SCYL2B SCY1-like protein 2 B in Arabidopsis thaliana

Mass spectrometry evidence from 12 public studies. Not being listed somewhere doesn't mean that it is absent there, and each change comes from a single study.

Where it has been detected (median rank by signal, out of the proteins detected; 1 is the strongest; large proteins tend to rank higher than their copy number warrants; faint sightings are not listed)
leaf — #2100 of 4300 (1 study)
root — #3100 of 5700 (4 studies, 870 to 4200)
seed — #4100 of 7800 (1 study)
seedling — #3600 of 5800 (1 study)
whole plant — #5500 of 8400 (2 studies, 4200 to 6800)

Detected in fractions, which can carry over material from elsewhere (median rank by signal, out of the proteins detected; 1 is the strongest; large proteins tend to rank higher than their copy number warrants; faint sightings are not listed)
cultured cells, clathrin-coated vesicles — #27 of 3400 (1 study)

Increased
Arabidopsis thaliana Col-0 plants; nitrogen starvation vs control with nitrogen: 3.3× (n=4)
Arabidopsis thaliana plants; nitrogen starvation vs control with nitrogen, in atg5 knockout: 2× (n=4)
Arabidopsis thaliana plants; nitrogen starvation vs control with nitrogen, in atg7 knockout: 2.4× (n=4)
Arabidopsis thaliana plants; nitrogen starvation vs control with nitrogen, in atg8 nine-gene mutant: 2.4× (n=4)

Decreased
Arabidopsis thaliana Col-0 plants; carbon starvation vs control with carbon: quantified only in control (n=4)
Arabidopsis thaliana plants; carbon starvation vs control with carbon, in atg5 knockout: 4.1× (n=4)
Arabidopsis thaliana plants; carbon starvation vs control with carbon, in atg7 knockout: 5.3× (n=4)
Arabidopsis thaliana plants; carbon starvation vs control with carbon, in atg8 nine-gene mutant: 9× (n=4)

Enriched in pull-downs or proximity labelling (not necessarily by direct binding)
anti-GFP pull-downs from leaves of adult Arabidopsis thaliana plants inoculated with Pseudomonas syringae pv. tomato DC3000 hrcC-; YFP-RH3 pull-down vs untransformed control, Pst DC3000 hrcC- inoculated: 3.7× (n=3)
streptavidin pull-downs from roots of Arabidopsis thaliana seedlings fed biotin; CASP1-TurboID vs plasma membrane TurboID (SYP122): 5.4× (n=3)